Staphylococcus aureus Large-conductance mechanosensitive channel (mscL)

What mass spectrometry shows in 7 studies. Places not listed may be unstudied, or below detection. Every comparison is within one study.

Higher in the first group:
* stationary phase vs exponential phase, in Staphylococcus aureus NCTC8325 cultures in Mueller-Hinton broth: 4.3× (n=4)
* Stk1 (pknB) disruption vs control sdrE disruption, in Staphylococcus aureus USA300 JE2 transposon mutants grown overnight in Todd Hewitt broth: 8.3× (n=4)
* A549 cell infection environment vs TSB medium, in ciprofloxacin-resistant Staphylococcus aureus (strain NCTC 8325 background): 2× (n=3)
* A549 cell infection environment vs TSB medium, in ciprofloxacin-sensitive Staphylococcus aureus (strain NCTC 8325 background): 1.7× (n=3)
* 500 µM 2,2-dipyridyl (6 h) vs untreated, in Staphylococcus aureus USA300 LAC wild-type cells grown in TSB: 1.7× (n=3)
* growth on bovine serum vs growth on BHI, in Staphylococcus aureus JE2 (MRSA) cultures grown on agar: 2.4× (n=5)
* growth in milk vs growth on BHI, in Staphylococcus aureus JE2 (MRSA) cultures grown on agar: 4.7× (n=5)
* growth in milk vs growth on bovine serum, in Staphylococcus aureus JE2 (MRSA) cultures grown on agar: 2.1× (n=5)

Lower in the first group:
* 16 h vs 3 h of growth, in cells of Staphylococcus aureus USA300 LAC grown in TSB: 1.9× (n=4)
* 6 h vs 3 h of growth, in secreted proteins from Staphylococcus aureus USA300 LAC cultures grown in TSB: quantified only in 3 h (n=4)

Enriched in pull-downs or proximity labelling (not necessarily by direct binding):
* 3 µM L15 probe vs DMSO, in Staphylococcus aureus USA300 Lac (JE2) cells, UV-irradiated, biotin-clicked and streptavidin-enriched: 4.2× (n=4)
* 6 µM L15 probe vs DMSO, in Staphylococcus aureus USA300 Lac (JE2) cells, UV-irradiated, biotin-clicked and streptavidin-enriched: 5.1× (n=4)